# TG 18:2_42:5

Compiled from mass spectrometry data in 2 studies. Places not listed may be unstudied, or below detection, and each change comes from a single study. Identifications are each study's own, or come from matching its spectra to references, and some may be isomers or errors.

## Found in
liver (Mus musculus) [1 study]
liver tumor (Mus musculus) [1 study]

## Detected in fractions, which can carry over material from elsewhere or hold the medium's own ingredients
SH-SY5Y cells, endolysosomes (Homo sapiens) [1 study]

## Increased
high fat diet vs control diet, both PBS injected — liver of adult male C57BL/6N mice — 5.6-fold (n=4)
tumor vs adjacent liver, high fat diet with diethylnitrosamine — hepatocellular carcinoma tumor tissue of adult male C57BL/6N mice vs liver of adult male C57BL/6N mice — 2.8-fold (n=4)